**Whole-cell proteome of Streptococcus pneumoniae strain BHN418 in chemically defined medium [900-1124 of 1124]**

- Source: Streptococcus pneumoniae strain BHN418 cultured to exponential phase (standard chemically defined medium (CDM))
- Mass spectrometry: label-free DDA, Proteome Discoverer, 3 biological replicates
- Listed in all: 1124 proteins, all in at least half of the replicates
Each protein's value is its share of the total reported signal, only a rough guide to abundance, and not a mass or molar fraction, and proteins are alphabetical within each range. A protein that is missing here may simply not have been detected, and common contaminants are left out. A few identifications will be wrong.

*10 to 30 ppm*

| id | name |
| --- | --- |
| adcC | Zinc transport system ATP-binding protein AdcC |
| coaA | Pantothenate kinase |
| dltC | D-alanyl carrier protein |
| dtd | D-aminoacyl-tRNA deacylase |
| endA | DNA-entry nuclease |
| glgB | 1,4-alpha-glucan branching enzyme GlgB |
| glpO | Alpha-glycerophosphate oxidase |
| gtfB | UDP-N-acetylglucosamine--peptide N-acetylglucosaminyltransferase stabilizing protein GtfB |
| H-INV:HIT000015463 |  |
| lacC | Tagatose-6-phosphate kinase |
| lepB | Signal peptidase I |
| malA | Maltodextrose utilization protein MalA |
| malD | Maltodextrin transport system permease protein MalD |
| mraY | Phospho-N-acetylmuramoyl-pentapeptide-transferase |
| nanE2 | Putative N-acetylmannosamine-6-phosphate 2-epimerase 2 |
| pdxT | Pyridoxal 5'-phosphate synthase subunit PdxT |
| potA | Spermidine/putrescine import ATP-binding protein PotA |
| pseudogene | namex89 |
| pvaA | Pneumococcal vaccine antigen A |
| pyrDB | Dihydroorotate dehydrogenase B (NAD(+)), catalytic subunit |
| rlmH | Ribosomal RNA large subunit methyltransferase H |
| rnhC | Ribonuclease HIII |
| rnpA | Ribonuclease P protein component |
| spx | Global transcriptional regulator Spx |
| sp_0020 | cytidine/deoxycytidylate deaminase |
| SP_0102 | glycosyl transferase family protein |
| SP_0107 | LysM domain-containing protein |
| SP_0119 | MutT/nudix family protein |
| SP_0153 | Membrane protein |
| SP_0203 | 30S ribosomal protein S10 |
| SP_0246 | DeoR family transcriptional regulator |
| sp_0280 | ribosomal small subunit pseudouridine synthase A |
| SP_0298 | ATPase |
| SP_0319 | ribose 5 phosphate isomerase |
| sp_0335 | cell division protein FtsL |
| sp_0391 | choline binding protein F |
| SP_0412 | ManO |
| SP_0523 | ABC transporter permease |
| sp_0527 | sensor histidine kinase BlpH |
| sp_0589 | serine acetyltransferase |
| sp_0593 | hypothetical protein |
| sp_0604 | sensor histidine kinase VncS |
| SP_0606 | oxidoreductase |
| SP_0624 | Uracil-DNA glycosylase-like domain-containing protein |
| SP_0646 | PTS system transporter subunit IIB |
| SP_0655 | sodium/hydrogen exchanger family protein |
| SP_0659 | surface-exposed thioredoxin-family lipoprotein 1 |
| SP_0673 | Cystathionine beta-lyase |
| SP_0707 | ABC transporter ATP-binding protein |
| SP_0716 | transcriptional regulator |
| SP_0731 | Conserved domain protein |
| SP_0743 | TetR family transcriptional regulator |
| SP_0748 | UPF0298 protein SP_0748 |
| SP_0781 | Uncharacterized protein |
| sp_0844 | cytidine deaminase (EC:3.5.4.5) |
| SP_0873 | Membrane protein |
| SP_0912 | ABC transporter ATP-binding protein |
| sp_0936 | DNA polymerase III subunit delta' (EC:2.7.7.7) |
| SP_0987 | Lysozyme |
| sp_1021 | HemK protein |
| SP_1022 | Sua5/YciO/YrdC family protein |
| sp_1072 | DNA primase |
| SP_1097 | RelA/SpoT domain-containing protein |
| SP_1127 | Uncharacterized protein |
| sp_1228 | A/G-specific adenine glycosylase |
| SP_1264 | Conserved domain protein |
| SP_1272 | polysaccharide biosynthesis protein |
| SP_1289 | DUF1934 domain-containing protein |
| SP_1357 | ABC transporter ATP-binding protein/permease |
| SP_1358 | ABC transporter ATP-binding protein/permease |
| SP_1364 | integral membrane protein |
| SP_1378 | Methyltransferase |
| SP_1404 | UPF0223 protein SP_1404 |
| SP_1429 | U32 family peptidase |
| SP_1537 | General stress protein 13 |
| SP_1545 | Cell wall elongation regulator TseB-like domain-containing protein |
| SP_1575 | DnaB/C C-terminal domain-containing protein |
| SP_1606 | glycosyl transferase family protein |
| SP_1608 | oxidoreductase, DadA family protein |
| SP_1609 | GTP cyclohydrolase 1 type 2 homolog |
| SP_1633 | DNA-binding response regulator |
| SP_1712 | Uncharacterized protein |
| SP_1716 | ABC-2 type transporter transmembrane domain-containing protein |
| sp_1724 | sucrose-6-phosphate hydrolase |
| sp_1725 | sucrose operon repressor |
| SP_1745 | isochorismatase |
| SP_1754 | Putative aromatic acid exporter C-terminal domain-containing protein |
| SP_1862 | SnoaL-like domain-containing protein |
| SP_1914 | LiaF transmembrane domain-containing protein |
| SP_1974 | acylphosphatase |
| SP_1982 | Thiamine diphosphokinase |
| SP_1988 | immunity protein |
| sp_1990 | primase-like protein |
| SP_2039 | Uncharacterized protein |
| SP_2054 | DNA binding protein |
| SP_2063 | LysM domain-containing protein |
| sp_2103 | rRNA (guanine-N1-)-methyltransferase |
| SP_2113 | DUF2179 domain-containing protein |
| SP_2129 | PTS system ascorbate-specific transporter subunit IIC |
| sp_2136 | choline binding protein PcpA |
| SP_2145 | cell wall antigen |
| SP_2168 | fucose operon repressor |
| sp_x1194 | anotationx1194 |
| sp_x1689 | anotationx1689 |
| sp_x2283 | anotationx2283 |
| tdk | Thymidine kinase |
| tmcAL | tRNA(Met) cytidine acetate ligase |
| trpC | Indole-3-glycerol phosphate synthase |
| yidC2 | Membrane protein insertase YidC 2 |

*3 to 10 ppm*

| gene or accession | protein name |
| --- | --- |
| acpS | Holo-[acyl-carrier-protein] synthase |
| fsa | Probable fructose-6-phosphate aldolase |
| glyA | Glycosyltransferase GlyA |
| lgt | Phosphatidylglycerol--prolipoprotein diacylglyceryl transferase |
| malC | Maltodextrin transport system permease protein MalC |
| pstS2 | Phosphate-binding protein PstS 2 |
| pyrF | Orotidine 5'-phosphate decarboxylase |
| rexB | Exonuclease/helicase subunit RexB |
| rnhB | Ribonuclease HII |
| SP_0008 | Cell division protein DivIC (FtsB) |
| SP_0010 | Conserved domain protein |
| sp_0048 | phosphoribosylglycinamide formyltransferase (EC:2.1.2.2) |
| SP_0061 | PTS system transporter subunit IIB |
| SP_0104 | HAD superfamily hydrolase |
| SP_0110 | Bacteriocin immunity protein |
| SP_0145 | Transporter, major facilitator family protein |
| SP_0156 | DNA-binding response regulator |
| sp_0199 | cardiolipin synthetase |
| SP_0265 | glycosyl hydrolase |
| SP_0338 | ATP-dependent Clp protease ATP-binding subunit |
| sp_0357 | UDP-N-acetylglucosamine-2-epimerase |
| sp_0377 | choline binding protein C |
| sp_0381 | mevalonate kinase |
| sp_0383 | phosphomevalonate kinase |
| SP_0486 | RNA methyltransferase |
| sp_0508 | type I restriction-modification system subunit S |
| SP_0555 | Ribosomal protein L7A family |
| SP_0580 | acetyltransferase |
| SP_0647 | PTS system transporter subunit IIC |
| sp_0722 | transcriptional activator TenA |
| sp_0723 | hypothetical protein |
| SP_0727 | transcriptional repressor |
| sp_0751 | branched-chain amino acid ABC transporter permease |
| SP_0796 | ASCH domain-containing protein |
| SP_0887 | type I restriction-modification system subunit S |
| SP_1001 | amino acid permease |
| SP_1012 | Queuosine transporter QueT |
| SP_1034 | iron ABC transporter permease |
| SP_1040 | resolvase family site-specific recombinase |
| SP_1082 | acetyltransferase |
| SP_1157 | voltage-gated chloride channel family protein |
| sp_1185 | PTS system lactose-specific transporter subunit IIBC |
| sp_1205 | geranyltranstransferase |
| SP_1237 | acetyltransferase |
| SP_1240 | CAAX prenyl protease 2/Lysostaphin resistance protein A-like domain-containing protein |
| sp_1279 | endonuclease III |
| SP_1344 | Protein kinase domain-containing protein |
| sp_1386 | spermidine/putrescine ABC transporter spermidine/putrescine-binding protein |
| SP_1403 | inositol monophosphatase |
| SP_1448 | Beta-lactamase-related domain-containing protein |
| SP_1450 | platelet activating factor |
| SP_1519 | acetyltransferase |
| SP_1520 | acetyltransferase |
| SP_1612 | Conserved domain protein |
| SP_1632 | sensor histidine kinase |
| SP_1646 | metallo-beta-lactamase superfamily protein |
| SP_1653 | ABC transporter ATP-binding protein |
| SP_1705 | Uncharacterized protein |
| SP_1720 | TVP38/TMEM64 family membrane protein |
| SP_1722 | PTS system IIABC components |
| SP_1751 | magnesium/cobalt transporter CorA |
| SP_1774 | transcriptional regulator |
| SP_1784 | Peptidase M50 domain-containing protein |
| SP_1825 | ABC transporter ATP-binding protein |
| sp_1848 | xanthine permease |
| SP_1856 | MerR family transcriptional regulator |
| SP_1864 | Bacteriocin immunity protein |
| SP_1870 | iron ABC transporter permease |
| SP_1901 | Uncharacterized RNA methyltransferase SP_1901 |
| SP_1915 | HTH LytTR-type domain-containing protein |
| SP_1957 | ABC transporter ATP-binding protein |
| SP_2119 | transcriptional regulator |
| SP_2127 | transketolase, C-terminal subunit |
| SP_2128 | transketolase |
| SP_2146 | alpha-L-fucosidase |
| SP_2196 | ABC transporter ATP-binding protein |
| SP_2234 | TetR family transcriptional regulator |
| sp_x1144 | anotationx1144 |
| tilS | tRNA(Ile)-lysidine synthase |
| truA | tRNA pseudouridine synthase A |
| whiA | Probable cell division protein WhiA |

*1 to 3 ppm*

| id | name |
| --- | --- |
| metAA | Homoserine O-acetyltransferase |
| secA2 | Protein translocase subunit SecA 2 |
| sp_0066 | aldose 1-epimerase |
| SP_0100 | Transcription regulator PadR N-terminal domain-containing protein |
| SP_0628 | HIT family protein |
| SP_0666 | AB hydrolase-1 domain-containing protein |
| SP_0795 | PEP-utilizing enzymes family protein |
| SP_0866 | DUF3272 domain-containing protein |
| SP_0888 | Toxin-antitoxin system, antitoxin component,AbrB family |
| SP_0950 | acetyltransferase |
| sp_1286 | uracil permease |
| SP_1292 | SAP domain-containing protein |
| sp_1382 | alpha-amylase (EC:3.2.1.1) |
| SP_1423 | transcriptional repressor |
| SP_1634 | Lipase |
| SP_1654 | Uncharacterized protein |
| sp_1662 | hypothetical protein |
| sp_1854 | galactose operon repressor |
| sp_1894 | sucrose phosphorylase |
| SP_1989 | transcriptional regulator PlcR |
| SP_2131 | BglG family transcriptional regulator |
| SP_2192 | sensor histidine kinase |
| SP_2231 | ABC transporter permease |
| strH | Beta-N-acetylhexosaminidase |

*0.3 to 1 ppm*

| symbol | protein name |
| --- | --- |
| dpnD | Protein DpnD |
| pyrK | Dihydroorotate dehydrogenase B (NAD(+)), electron transfer subunit |
| rlmN | Probable dual-specificity RNA methyltransferase RlmN |
| SP_0144 | CAAX prenyl protease 2/Lysostaphin resistance protein A-like domain-containing protein |
| SP_0255 | acetyltransferase |
| SP_0645 | PTS system transporter subunit IIA |
| SP_1325 | Gfo/Idh/MocA family oxidoreductase |
| SP_1329 | N-acetylneuraminate lyase |
| SP_1343 | prolyl oligopeptidase |
| sp_1615 | transketolase (EC:2.2.1.1) |
| SP_1695 | acetyl xylan esterase |